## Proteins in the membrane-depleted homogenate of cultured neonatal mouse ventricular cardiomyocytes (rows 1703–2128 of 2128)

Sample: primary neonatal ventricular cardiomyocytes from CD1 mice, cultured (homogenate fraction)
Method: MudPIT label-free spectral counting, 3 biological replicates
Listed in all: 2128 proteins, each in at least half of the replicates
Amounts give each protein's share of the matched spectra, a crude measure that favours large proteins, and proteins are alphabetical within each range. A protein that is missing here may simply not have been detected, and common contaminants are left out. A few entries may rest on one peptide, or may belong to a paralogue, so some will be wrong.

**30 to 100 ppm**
ATP-binding cassette sub-family F member 2 (Abcf2) [Q99LE6]; Acyl-coenzyme A thioesterase 9, mitochondrial (Acot9) [Q9R0X4]; N-acyl-aromatic-L-amino acid amidohydrolase (carboxylate-forming) (Acy3) [Q91XE4]; 1-acyl-sn-glycerol-3-phosphate acyltransferase delta (Agpat4) [Q8K4X7]; Ferroptosis suppressor protein 1 (Aifm2) [Q8BUE4]; GTP:AMP phosphotransferase AK3, mitochondrial (Ak3) [Q9WTP7]; RAC-gamma serine/threonine-protein kinase (Akt3) [Q9WUA6]; AKT-interacting protein (Aktip) [Q64362]; Anaphase-promoting complex subunit 2 (Anapc2) [Q8BZQ7]; Serine/threonine-protein kinase A-Raf (Araf) [P04627]; Rho GTPase-activating protein 18 (Arhgap18) [Q8K0Q5]; Rho guanine nucleotide exchange factor 2 (Arhgef2) [Q60875]; Arf-GAP with SH3 domain, ANK repeat and PH domain-containing protein 1 (Asap1) [Q9QWY8]; BCAS3 microtubule associated cell migration factor (Bcas3) [Q8CCN5]; Protein bicaudal D homolog 2 (Bicd2) [Q921C5]; Myc box-dependent-interacting protein 1 (Bin1) [O08539].
Cytosolic arginine sensor for mTORC1 subunit 2 (Castor2) [Q8CAB8]; Caveolae-associated protein 4 (Cavin4) [A2AMM0]; Coiled-coil domain-containing protein 25 (Ccdc25) [Q78PG9]; CCN family member 1 (Ccn1) [P18406]; Cadherin-2 (Cdh2) [P15116]; Cyclin-dependent kinase 16 (Cdk16) [Q04735]; Cyclin-dependent kinase 6 (Cdk6) [Q64261]; Ceramide transfer protein (Cert1) [Q9EQG9]; Charged multivesicular body protein 5 (Chmp5) [Q9D7S9]; CLIP-associating protein 2 (Clasp2) [Q8BRT1]; Chloride intracellular channel protein 6 (Clic6) [Q8BHB9]; Bifunctional coenzyme A synthase (Coasy) [Q9DBL7]; Conserved oligomeric Golgi complex subunit 4 (Cog4) [Q8R1U1]; Collagen alpha-1(IV) chain (Col4a1) [P02463]; Procollagen galactosyltransferase 1 (Colgalt1) [Q8K297]; COMM domain-containing protein 8 (Commd8) [Q9CZG3].
COMM domain-containing protein 9 (Commd9) [Q8K2Q0]; COP9 signalosome complex subunit 7b (Cops7b) [Q8BV13]; Cytochrome c oxidase copper chaperone (Cox17) [P56394]; Peroxisomal carnitine O-octanoyltransferase (Crot) [Q9DC50]; Lambda-crystallin homolog (Cryl1) [Q99KP3]; Ketimine reductase mu-crystallin (Crym) [O54983]; Cystatin-C (Cst3) [P21460]; Death-associated protein 1 (Dap) [Q91XC8]; Death-associated protein kinase 3 (Dapk3) [O54784]; DCN1-like protein 1 (Dcun1d1) [Q9QZ73]; Protein DDI1 homolog 2 (Ddi2) [A2ADY9]; Dehydrogenase/reductase SDR family member 11 (Dhrs11) [Q3U0B3]; Deoxyhypusine hydroxylase (Dohh) [Q99LN9]; Dipeptidyl peptidase 2 (Dpp7) [Q9ET22]; Dipeptidyl peptidase 8 (Dpp8) [Q80YA7]; Dipeptidyl peptidase 9 (Dpp9) [Q8BVG4].
Dysferlin (Dysf) [Q9ESD7]; Elongation factor-like GTPase 1 (Efl1) [Q8C0D5]; Engulfment and cell motility protein 2 (Elmo2) [Q8BHL5]; Elongator complex protein 2 (Elp2) [Q91WG4]; Echinoderm microtubule-associated protein-like 3 (Eml3) [Q8VC03]; Echinoderm microtubule-associated protein-like 4 (Eml4) [Q3UMY5]; Band 4.1-like protein 1 (Epb41l1) [Q9Z2H5]; Epsin-1 (Epn1) [Q80VP1]; Epidermal growth factor receptor substrate 15-like 1 (Eps15l1) [Q60902]; FAS-associated factor 1 (Faf1) [P54731]; Protein FAM98A (Fam98a) [Q3TJZ6]; Ubiquitin-like FUBI-ribosomal protein eS30 fusion protein (Fau) [P62862]; F-box only protein 40 (Fbxo40) [P62932]; F-box only protein 6 (Fbxo6) [Q9QZN4]; FGGY carbohydrate kinase domain-containing protein (Fggy) [A2AJL3]; Galactose-1-phosphate uridylyltransferase (Galt) [Q03249].
Guanine deaminase (Gda) [Q9R111]; Gem-associated protein 5 (Gemin5) [Q8BX17]; ADP-ribosylation factor-binding protein GGA1 (Gga1) [Q8R0H9]; ARF GTPase-activating protein GIT2 (Git2) [Q9JLQ2]; Golgi apparatus protein 1 (Glg1) [Q61543]; N-acetylglucosamine-6-sulfatase (Gns) [Q8BFR4]; Golgin subfamily A member 3 (Golga3) [P55937]; Transmembrane glycoprotein NMB (Gpnmb) [Q99P91]; COP9 signalosome complex subunit 1 (Gps1) [Q99LD4]; G protein-coupled receptor kinase 5 (Grk5) [Q8VEB1]; General transcription factor IIF subunit 1 (Gtf2f1) [Q3THK3]; GDH/6PGL endoplasmic bifunctional protein (H6pd) [Q8CFX1]; E3 ubiquitin-protein ligase HECTD3 (Hectd3) [Q3U487]; Protein-cysteine N-palmitoyltransferase HHAT-like protein (Hhatl) [Q9D1G3]; High mobility group protein B2 (Hmgb2) [P30681]; Heat shock factor-binding protein 1 (Hsbp1) [Q9CQZ1].
Heat shock protein beta-3 (Hspb3) [Q9QZ57]; Serine protease HTRA2, mitochondrial (Htra2) [Q9JIY5]; Immunity-related GTPase family M protein 1 (Irgm1) [Q60766]; Immunity-related GTPase family Q protein (Irgq) [Q8VIM9]; Jupiter microtubule associated homolog 1 (Jpt1) [P97825]; Vascular endothelial growth factor receptor 2 (Kdr) [P35918]; Kelch-like protein 22 (Klhl22) [Q99JN2]; Laminin subunit beta-2 (Lamb2) [Q61292]; Protein LBH (Lbh) [Q9CX60]; Mitogen-activated protein kinase kinase kinase 4 (Map3k4) [O08648]; MAP kinase-activated protein kinase 2 (Mapkapk2) [P49138]; Microtubule-associated serine/threonine-protein kinase 4 (Mast4) [Q811L6]; LRP chaperone MESD (Mesd) [Q9ERE7]; Lactadherin (Mfge8) [P21956]; Vacuolar fusion protein MON1 homolog A (Mon1a) [Q6PDG8]; Metallothionein-1 (Mt1) [P02802].
Phosphatidylinositol-3,5-bisphosphate 3-phosphatase MTMR6 (Mtmr6) [Q8VE11]; Mevalonate kinase (Mvk) [Q9R008]; Unconventional myosin-Ib (Myo1b) [P46735]; Neuron navigator 1 (Nav1) [Q8CH77]; Neurolysin, mitochondrial (Nln) [Q91YP2]; Nucleoside diphosphate kinase 3 (Nme3) [Q9WV85]; Nucleolar protein 58 (Nop58) [Q6DFW4]; Uridine diphosphate glucose pyrophosphatase NUDT14 (Nudt14) [Q9D142]; FMR1-interacting protein NUFIP2 (Nufip2) [Q5F2E7]; Oxysterol-binding protein-related protein 11 (Osbpl11) [Q8CI95]; Oxidation resistance protein 1 (Oxr1) [Q4KMM3]; Prolyl 3-hydroxylase 3 (P3h3) [Q8CG70]; Programmed cell death protein 10 (Pdcd10) [Q8VE70]; Platelet-derived growth factor receptor beta (Pdgfrb) [P05622]; PDZ and LIM domain protein 4 (Pdlim4) [P70271]; Phosphoribosylformylglycinamidine synthase (Pfas) [Q5SUR0].
Pyroglutamyl-peptidase 1 (Pgpep1) [Q9ESW8]; NADPH--cytochrome P450 reductase (Por) [P37040]; Phosphopantothenate--cysteine ligase (Ppcs) [Q8VDG5]; Liprin-alpha-2 (Ppfia2) [Q8BSS9]; Protein phosphatase 1 regulatory subunit 12B (Ppp1r12b) [Q8BG95]; Protein phosphatase 1 regulatory subunit 12C (Ppp1r12c) [Q3UMT1]; Prolyl-tRNA synthetase associated domain-containing protein 1 (Prorsd1) [Q9D820]; 26S proteasome non-ATPase regulatory subunit 10 (Psmd10) [Q9Z2X2]; Polypyrimidine tract-binding protein 3 (Ptbp3) [Q8BHD7]; Peptidyl-tRNA hydrolase 2, mitochondrial (Ptrh2) [Q8R2Y8]; 6-pyruvoyl tetrahydrobiopterin synthase (Pts) [Q9R1Z7]; Ras-related protein Rab-22A (Rab22a) [P35285]; Ras-related protein Rab-4A (Rab4a) [P56371]; Prenylated Rab acceptor protein 1 (Rabac1) [Q9Z0S9]; mRNA export factor (Rae1) [Q8C570]; GTP-binding protein REM 1 (Rem1) [O35929].
RalBP1-associated Eps domain-containing protein 1 (Reps1) [O54916]; Riboflavin kinase (Rfk) [Q8CFV9]; Receptor-interacting serine/threonine-protein kinase 2 (Ripk2) [P58801]; Receptor-interacting serine/threonine-protein kinase 3 (Ripk3) [Q9QZL0]; E3 ubiquitin-protein ligase RNF14 (Rnf14) [Q9JI90]; Small ribosomal subunit protein uS14 (Rps29) [P62274]; Secretory carrier-associated membrane protein 3 (Scamp3) [O35609]; SCY1-like protein 2 (Scyl2) [Q8CFE4]; Stromal cell-derived factor 2 (Sdf2) [Q9DCT5]; Nonsense-mediated mRNA decay factor SMG9 (Smg9) [Q9DB90]; Sorting nexin-15 (Snx15) [Q91WE1]; Vinexin (Sorbs3) [Q9R1Z8]; Sperm-associated antigen 7 (Spag7) [Q7TNE3]; SRSF protein kinase 1 (Srpk1) [O70551]; Serine/arginine-rich splicing factor 1 (Srsf1) [Q6PDM2]; Serine/arginine-rich splicing factor 3 (Srsf3) [P84104].
Translocon-associated protein subunit delta (Ssr4) [Q62186]; Striatin-4 (Strn4) [P58404]; Tyrosine-protein kinase SYK (Syk) [P48025]; SUZ RNA-binding domain-containing (Szrd1) [Q6NXN1]; Tubulin-specific chaperone C (Tbcc) [Q8VCN9]; TRPM8 channel-associated factor 2 (Tcaf2) [Q921K8]; Ribosome quality control complex subunit TCF25 (Tcf25) [Q8R3L2]; Treacle protein (Tcof1) [O08784]; Nucleolysin TIAR (Tial1) [P70318]; Metalloproteinase inhibitor 3 (Timp3) [P39876]; Transmembrane 9 superfamily member 3 (Tm9sf3) [Q9ET30]; Transmembrane emp24 domain-containing protein 9 (Tmed9) [Q99KF1]; Transmembrane protein 263 (Tmem263) [Q9DAM7]; Tripartite motif-containing protein 16 (Trim16) [Q99PP9]; Ubiquitin-associated domain-containing protein 1 (Ubac1) [Q8VDI7]; Uridine-cytidine kinase 2 (Uck2) [Q99PM9].
Ubiquitin-fold modifier-conjugating enzyme 1 (Ufc1) [Q9CR09]; Ubiquitin carboxyl-terminal hydrolase 19 (Usp19) [Q3UJD6]; Spermatogenesis-defective protein 39 homolog (Vipas39) [Q8BGQ1]; Vacuolar protein sorting-associated protein 45 (Vps45) [P97390]; Exportin-4 (Xpo4) [Q9ESJ0]; Exportin-T (Xpot) [Q9CRT8]; YTH domain-containing family protein 3 (Ythdf3) [Q8BYK6]; Cytoplasmic 60S subunit biogenesis factor ZNF622 (Znf622) [Q91VY9].

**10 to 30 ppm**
Acetoacetyl-CoA synthetase (Aacs) [Q9D2R0]; Mth938 domain-containing protein (Aamdc) [Q8R0P4]; Alanyl-tRNA editing protein Aarsd1 (Aarsd1) [Q3THG9]; ATP-binding cassette sub-family F member 3 (Abcf3) [Q8K268]; 3-ketoacyl-CoA thiolase A, peroxisomal (Acaa1a) [Q921H8]; Adenylate kinase 4, mitochondrial (Ak4) [Q9WUR9]; Anaphase-promoting complex subunit 1 (Anapc1) [P53995]; Ankyrin repeat domain-containing protein 39 (Ankrd39) [Q9D2X0]; Apoptotic protease-activating factor 1 (Apaf1) [O88879]; Apoptosis inhibitor 5 (Api5) [O35841]; DCC-interacting protein 13-beta (Appl2) [Q8K3G9]; ADP-ribosylation factor 6 (Arf6) [P62331]; Rho GTPase-activating protein 10 (Arhgap10) [Q6Y5D8]; Damage-control phosphatase ARMT1 (Armt1) [A6H630]; Arf-GAP with SH3 domain, ANK repeat and PH domain-containing protein 2 (Asap2) [Q7SIG6]; Outer mitochondrial transmembrane helix translocase (Atad1) [Q9D5T0]; Autophagy-related protein 16-1 (Atg16l1) [Q8C0J2]; Cysteine protease ATG4B (Atg4b) [Q8BGE6]; Autophagy protein 5 (Atg5) [Q99J83]; BAG family molecular chaperone regulator 5 (Bag5) [Q8CI32]; Basigin (Bsg) [P18572]; Carbonic anhydrase 3 (Ca3) [P16015]; Carnosine N-methyltransferase (Carnmt1) [Q80UY1]; Peripheral plasma membrane protein CASK (Cask) [O70589]; Caspase-3 (Casp3) [P70677]; Cytosolic arginine sensor for mTORC1 subunit 1 (Castor1) [Q9CWQ8]; E3 ubiquitin-protein ligase CBL (Cbl) [P22682]; Chromobox protein homolog 5 (Cbx5) [Q61686]; Coiled-coil domain-containing protein 43 (Ccdc43) [Q9CR29].
PAT complex subunit CCDC47 (Ccdc47) [Q9D024]; Coiled-coil domain-containing protein 93 (Ccdc93) [Q7TQK5]; Vacuolar fusion protein CCZ1 homolog (Ccz1) [Q8C1Y8]; Serine/threonine-protein kinase MRCK alpha (Cdc42bpa) [Q3UU96]; Cdc42 effector protein 1 (Cdc42ep1) [Q91W92]; Cyclin-dependent kinase 4 (Cdk4) [P30285]; Chitinase domain-containing protein 1 (Chid1) [Q922Q9]; Inhibitor of nuclear factor kappa-B kinase subunit alpha (Chuk) [Q60680]; Conserved oligomeric Golgi complex subunit 5 (Cog5) [Q8C0L8]; Collagen alpha-2(V) chain (Col5a2) [Q3U962]; COMM domain-containing protein 5 (Commd5) [Q8R395]; Cytoplasmic polyadenylation element-binding protein 4 (Cpeb4) [Q7TN98]; Carnitine O-palmitoyltransferase 1, muscle isoform (Cpt1b) [Q924X2]; Cellular retinoic acid-binding protein 2 (Crabp2) [P22935]; Carnitine O-acetyltransferase (Crat) [P47934]; CREB-regulated transcription coactivator 3 (Crtc3) [Q91X84]; Tyrosine-protein kinase CSK (Csk) [P41241]; Casein kinase I isoform delta (Csnk1d) [Q9DC28]; Casein kinase II subunit alpha' (Csnk2a2) [O54833]; Protein CutA (Cuta) [Q9CQ89]; Cytochrome b5 type B (Cyb5b) [Q9CQX2]; CYFIP-related Rac1 interactor A (Cyria) [Q8BHZ0]; Dynactin subunit 3 (Dctn3) [Q9Z0Y1]; Triacylglycerol hydrolase DDHD2 (Ddhd2) [Q80Y98]; ATP-dependent RNA helicase DHX29 (Dhx29) [Q6PGC1]; Protein diaphanous homolog 1 (Diaph1) [O08808]; Protein diaphanous homolog 2 (Diaph2) [O70566]; Disco-interacting protein 2 homolog B (Dip2b) [Q3UH60]; DIS3-like exonuclease 2 (Dis3l2) [Q8CI75].
Dolichol-phosphate mannosyltransferase subunit 1 (Dpm1) [O70152]; Dystonin (Dst) [Q91ZU6]; Thymidylate kinase (Dtymk) [P97930]; EEF1A lysine methyltransferase 2 (Eef1akmt2) [Q9D853]; Zinc phosphodiesterase ELAC protein 2 (Elac2) [Q80Y81]; Endoplasmic reticulum aminopeptidase 1 (Erap1) [Q9EQH2]; Extended synaptotagmin-2 (Esyt2) [Q3TZZ7]; Exocyst complex component 1 (Exoc1) [Q8R3S6]; Exocyst complex component 2 (Exoc2) [Q9D4H1]; Exocyst complex component 3 (Exoc3) [Q6KAR6]; Exocyst complex component 7 (Exoc7) [O35250]; Exocyst complex component 8 (Exoc8) [Q6PGF7]; FAS-associated factor 2 (Faf2) [Q3TDN2]; Protein FAM162A (Fam162a) [Q9D6U8]; F-box only protein 30 (Fbxo30) [Q8BJL1]; Fasciculation and elongation protein zeta-2 (Fez2) [Q6TYB5]; Mitochondrial fission 1 protein (Fis1) [Q9CQ92]; GDP-fucose protein O-fucosyltransferase 4 (Fut11) [Q8BHC9]; Cyclin-G-associated kinase (Gak) [Q99KY4]; Neutral alpha-glucosidase C (Ganc) [Q8BVW0]; GDP-D-glucose phosphorylase 1 (Gdpgp1) [Q3TLS3]; GRB10-interacting GYF protein 2 (Gigyf2) [Q6Y7W8]; GMP reductase 2 (Gmpr2) [Q99L27]; Guanine nucleotide-binding protein subunit alpha-11 (Gna11) [P21278]; Glucosamine 6-phosphate N-acetyltransferase (Gnpnat1) [Q9JK38]; Golgin subfamily A member 2 (Golga2) [Q921M4]; Glypican-4 (Gpc4) [P51655]; Growth factor receptor-bound protein 10 (Grb10) [Q60760]; Beta-adrenergic receptor kinase 1 (Grk2) [Q99MK8].
Gasdermin-D (Gsdmd) [Q9D8T2]; Glutathione S-transferase theta-1 (Gstt1) [Q64471]; Histone H1t (H1-6) [Q07133]; Guanosine-3',5'-bis(diphosphate) 3'-pyrophosphohydrolase MESH1 (Hddc3) [Q9D114]; 3-hydroxyisobutyrate dehydrogenase, mitochondrial (Hibadh) [Q99L13]; Huntingtin-interacting protein 1-related protein (Hip1r) [Q9JKY5]; Heterogeneous nuclear ribonucleoprotein L (Hnrnpl) [Q8R081]; Inositol monophosphatase 2 (Impa2) [Q91UZ5]; Inositol-3-phosphate synthase 1 (Isyna1) [Q9JHU9]; E3 ubiquitin-protein ligase Itchy (Itch) [Q8C863]; Integrin beta-1-binding protein 2 (Itgb1bp2) [Q9R000]; Influenza virus NS1A-binding protein homolog (Ivns1abp) [Q920Q8]; Kinesin-like protein KIF3B (Kif3b) [Q61771]; KIF-binding protein (Kifbp) [Q6ZPU9]; Keratin, type I cytoskeletal 18 (Krt18) [P05784]; Kynurenine--oxoglutarate transaminase 1 (Kyat1) [Q8BTY1]; Laminin subunit alpha-5 (Lama5) [Q61001]; Ragulator complex protein LAMTOR5 (Lamtor5) [Q9D1L9]; LanC-like protein 2 (Lancl2) [Q9JJK2]; Phospholysine phosphohistidine inorganic pyrophosphate phosphatase (Lhpp) [Q9D7I5]; LIM domain and actin-binding protein 1 (Lima1) [Q9ERG0]; Lon protease homolog, mitochondrial (Lonp1) [Q8CGK3]; Lipoprotein lipase (Lpl) [P11152]; Protein LSM14 homolog A (Lsm14a) [Q8K2F8]; U6 snRNA-associated Sm-like protein LSm2 (Lsm2) [O35900]; Cell surface glycoprotein MUC18 (Mcam) [Q8R2Y2]; Transport and Golgi organization protein 1 homolog (Mia3) [Q8BI84]; MICAL-like protein 1 (Micall1) [Q8BGT6]; Misshapen-like kinase 1 (Mink1) [Q9JM52].
GATOR2 complex protein MIOS (Mios) [Q8VE19]; MOB kinase activator 2 (Mob2) [Q8VI63]; Protein misato homolog 1 (Msto1) [Q2YDW2]; Monofunctional C1-tetrahydrofolate synthase, mitochondrial (Mthfd1l) [Q3V3R1]; Myotubularin-related protein 9 (Mtmr9) [Q9Z2D0]; Methionine synthase (Mtr) [A6H5Y3]; Musculoskeletal embryonic nuclear protein 1 (Mustn1) [Q99JI1]; Myosin light chain kinase family member 4 (Mylk4) [Q5SUV5]; Unconventional myosin-Id (Myo1d) [Q5SYD0]; Unconventional myosin-Vb (Myo5b) [P21271]; Unconventional myosin-IXb (Myo9b) [Q9QY06]; N-alpha-acetyltransferase 35, NatC auxiliary subunit (Naa35) [Q6PHQ8]; Nuclear autoantigenic sperm protein (Nasp) [Q99MD9]; Protein NATD1 (Natd1) [Q9DBW3]; Neurobeachin (Nbea) [Q9EPN1]; NADPH-dependent diflavin oxidoreductase 1 (Ndor1) [A2AI05]; Protein NDRG4 (Ndrg4) [Q8BTG7]; NADH dehydrogenase [ubiquinone] 1 alpha subcomplex subunit 12 (Ndufa12) [Q7TMF3]; NADH dehydrogenase [ubiquinone] 1 alpha subcomplex subunit 13 (Ndufa13) [Q9ERS2]; Ribosome quality control complex subunit NEMF (Nemf) [Q8CCP0]; NF-kappa-B inhibitor alpha (Nfkbia) [Q9Z1E3]; Na(+)/H(+) exchange regulatory cofactor NHE-RF2 (Nherf2) [Q9JHL1]; Nidogen-1 (Nid1) [P10493]; Nucleolar protein 56 (Nop56) [Q9D6Z1]; Probable aminopeptidase NPEPL1 (Npepl1) [Q6NSR8]; Nuclear receptor-binding protein 2 (Nrbp2) [Q91V36]; tRNA (cytosine(72)-C(5))-methyltransferase NSUN6 (Nsun6) [Q7TS68]; NudC domain-containing protein 1 (Nudcd1) [Q6PIP5]; ADP-sugar pyrophosphatase (Nudt5) [Q9JKX6].
Nuclear pore complex protein Nup54 (Nup54) [Q8BTS4]; Nucleoredoxin (Nxn) [P97346]; OCIA domain-containing protein 1 (Ociad1) [Q9CRD0]; UDP-N-acetylglucosamine--peptide N-acetylglucosaminyltransferase 110 kDa subunit (Ogt) [Q8CGY8]; Oxysterol-binding protein-related protein 3 (Osbpl3) [Q9DBS9]; Ubiquitin thioesterase otulin (Otulin) [Q3UCV8]; Prolyl 4-hydroxylase subunit alpha-2 (P4ha2) [Q60716]; Phosphofurin acidic cluster sorting protein 2 (Pacs2) [Q3V3Q7]; 4'-phosphopantetheine phosphatase (Pank4) [Q80YV4]; Peroxisomal N(1)-acetyl-spermine/spermidine oxidase (Paox) [Q8C0L6]; Protein mono-ADP-ribosyltransferase PARP12 (Parp12) [Q8BZ20]; Proliferating cell nuclear antigen (Pcna) [P17918]; PEST proteolytic signal-containing nuclear protein (Pcnp) [Q6P8I4]; Choline-phosphate cytidylyltransferase A (Pcyt1a) [P49586]; Phosducin-like protein 3 (Pdcl3) [Q8BVF2]; 2',5'-phosphodiesterase 12 (Pde12) [Q3TIU4]; Prefoldin subunit 1 (Pfdn1) [Q9CWM4]; Prefoldin subunit 6 (Pfdn6) [Q03958]; Membrane-associated progesterone receptor component 2 (Pgrmc2) [Q80UU9]; Prohibitin 1 (Phb1) [P67778]; Phosphorylase b kinase regulatory subunit beta (Phkb) [Q7TSH2]; Phosphoethanolamine/phosphocholine phosphatase (Phospho1) [Q8R2H9]; PITH domain-containing protein 1 (Pithd1) [Q8BWR2]; Serine/threonine-protein kinase N1 (Pkn1) [P70268]; Putative phospholipase B-like 2 (Plbd2) [Q3TCN2]; 1-phosphatidylinositol 4,5-bisphosphate phosphodiesterase gamma-2 (Plcg2) [Q8CIH5]; Bifunctional polynucleotide phosphatase/kinase (Pnkp) [Q9JLV6]; Pyridoxine-5'-phosphate oxidase (Pnpo) [Q91XF0]; Inorganic pyrophosphatase 2, mitochondrial (Ppa2) [Q91VM9].
5'-AMP-activated protein kinase subunit beta-1 (Prkab1) [Q9R078]; Protein PRRC2B (Prrc2b) [Q7TPM1]; Tyrosine-protein phosphatase non-receptor type 9 (Ptpn9) [O35239]; Rab-3A-interacting protein (Rab3ip) [Q68EF0]; Guanine nucleotide exchange factor MSS4 (Rabif) [Q91X96]; RAF proto-oncogene serine/threonine-protein kinase (Raf1) [Q99N57]; Ankycorbin (Rai14) [Q9EP71]; Ras-related protein Ral-A (Rala) [P63321]; Ral GTPase-activating protein subunit beta (Ralgapb) [Q8BQZ4]; RNA-binding motif, single-stranded-interacting protein 1 (Rbms1) [Q91W59]; GTP-binding protein Rheb (Rheb) [Q921J2]; Chaperone Ric-8A (Ric8a) [Q3TIR3]; Small ribosomal subunit protein eS21 (Rps21) [Q9CQR2]; RNA 3'-terminal phosphate cyclase (RtcA) [Q9D7H3]; RUN and FYVE domain-containing protein 1 (Rufy1) [Q8BIJ7]; Deoxynucleoside triphosphate triphosphohydrolase SAMHD1 (Samhd1) [Q60710]; Sorting and assembly machinery component 50 homolog (Samm50) [Q8BGH2]; Myotubularin-related protein 5 (Sbf1) [Q6ZPE2]; Sec1 family domain-containing protein 2 (Scfd2) [Q8BTY8]; Secernin-3 (Scrn3) [Q3TMH2]; Vesicle-trafficking protein SEC22b (Sec22b) [O08547]; Protein transport protein Sec61 subunit beta (Sec61b) [Q9CQS8]; Splicing factor 1 (Sf1) [Q64213]; Splicing factor 3B subunit 3 (Sf3b3) [Q921M3]; Alpha-sarcoglycan (Sgca) [P82350]; Sphingosine-1-phosphate lyase 1 (Sgpl1) [Q8R0X7]; Nonsense-mediated mRNA decay factor SMG8 (Smg8) [Q8VE18]; U1 small nuclear ribonucleoprotein A (Snrpa) [Q62189]; Small nuclear ribonucleoprotein Sm D1 (Snrpd1) [P62315].
Small nuclear ribonucleoprotein Sm D2 (Snrpd2) [P62317]; Striated muscle-specific serine/threonine-protein kinase (Speg) [Q62407]; Spindlin-1 (Spin1) [Q61142]; SPRY domain-containing protein 4 (Spryd4) [Q91WK1]; Signal recognition particle 9 kDa protein (Srp9) [P49962]; Serine/arginine repetitive matrix protein 1 (Srrm1) [Q52KI8]; Protein phosphatase Slingshot homolog 3 (Ssh3) [Q8K330]; Signal transducing adapter molecule 1 (Stam) [P70297]; Stromal interaction molecule 1 (Stim1) [P70302]; Stathmin (Stmn1) [P54227]; Syntaxin-12 (Stx12) [Q9ER00]; Activated RNA polymerase II transcriptional coactivator p15 (Sub1) [P11031]; Succinate--CoA ligase [ADP-forming] subunit beta, mitochondrial (Sucla2) [Q9Z2I9]; Transforming acidic coiled-coil-containing protein 2 (Tacc2) [Q9JJG0]; Serine/threonine-protein kinase TAO1 (Taok1) [Q5F2E8]; Serine/threonine-protein kinase TAO3 (Taok3) [Q8BYC6]; TBC1 domain family member 8B (Tbc1d8b) [A3KGB4]; F-box-like/WD repeat-containing protein TBL1X (Tbl1x) [Q9QXE7]; Threonine synthase-like 2 (Thnsl2) [Q80W22]; Thyroid hormone receptor-associated protein 3 (Thrap3) [Q569Z6]; tRNA (guanine(6)-N(2))-methyltransferase THUMP3 (Thumpd3) [P97770]; Cytotoxic granule associated RNA binding protein TIA1 (Tia1) [P52912]; Fructose-2,6-bisphosphatase TIGAR (Tigar) [Q8BZA9]; Mitochondrial import receptor subunit TOM40 homolog (Tomm40) [Q9QYA2]; Tripeptidyl-peptidase 1 (Tpp1) [O89023]; Trafficking protein particle complex subunit 11 (Trappc11) [B2RXC1]; Trafficking protein particle complex subunit 12 (Trappc12) [Q8K2L8]; Trafficking protein particle complex subunit 4 (Trappc4) [Q9ES56]; Trafficking protein particle complex subunit 9 (Trappc9) [Q3U0M1].
Tripartite motif-containing protein 3 (Trim3) [Q9R1R2]; Activating signal cointegrator 1 (Trip4) [Q9QXN3]; Tetratricopeptide repeat protein 38 (Ttc38) [A3KMP2]; Tubby-related protein 3 (Tulp3) [O88413]; Thioredoxin-interacting protein (Txnip) [Q8BG60]; Splicing factor U2AF 35 kDa subunit (U2af1) [Q9D883]; Ubiquitin-protein ligase E3C (Ube3c) [Q80U95]; Uridine phosphorylase 1 (Upp1) [P52624]; Ubiquitin carboxyl-terminal hydrolase 10 (Usp10) [P52479]; Vacuolar protein sorting-associated protein 11 homolog (Vps11) [Q91W86]; Vacuolar protein sorting-associated protein 26C (Vps26c) [O35075]; Vacuolar protein sorting-associated protein 41 homolog (Vps41) [Q5KU39]; Vacuolar protein sorting-associated protein 4A (Vps4a) [Q8VEJ9]; Vacuolar protein sorting-associated protein 52 homolog (Vps52) [Q8C754]; Vacuolar protein sorting-associated protein 53 homolog (Vps53) [Q8CCB4]; Vacuolar protein sorting-associated protein VTA1 homolog (Vta1) [Q9CR26]; WW domain-binding protein 2 (Wbp2) [P97765]; WD repeat-containing protein 47 (Wdr47) [Q8CGF6]; WD repeat-containing protein 7 (Wdr7) [Q920I9]; WD repeat domain phosphoinositide-interacting protein 1 (Wipi1) [Q8R3E3]; Xanthine dehydrogenase/oxidase (Xdh) [Q00519]; 5'-3' exoribonuclease 1 (Xrn1) [P97789]; 5'-3' exoribonuclease 2 (Xrn2) [Q9DBR1]; NFX1-type zinc finger-containing protein 1 (Znfx1) [Q8R151]; Zinc finger protein ZPR1 (Zpr1) [Q62384]; Zinc finger ZZ-type and EF-hand domain-containing protein 1 (Zzef1) [Q5SSH7].